== Drosophila melanogaster CG6073 – Protein HGH1 homolog ==

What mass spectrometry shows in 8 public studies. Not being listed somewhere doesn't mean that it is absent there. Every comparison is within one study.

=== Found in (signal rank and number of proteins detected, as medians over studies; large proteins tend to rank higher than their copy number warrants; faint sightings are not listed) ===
* prepupa: #1100 of 6900 (1 study)
* preblastoderm embryo extract: #830 of 2500 (1 study)
* S2R+ cells: #1600 of 4200 (1 study)
* larva: #2300 of 5100 (2 studies, 1200 to 3300)
* testis: #3200 of 5700 (1 study)
* whole body: #3300 of 4900 (2 studies, 2200 to 4400)

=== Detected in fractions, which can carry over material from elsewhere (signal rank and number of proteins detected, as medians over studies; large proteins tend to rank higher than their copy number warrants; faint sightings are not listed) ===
* L2-4 cells, cytoplasm: #920 of 3300 (1 study)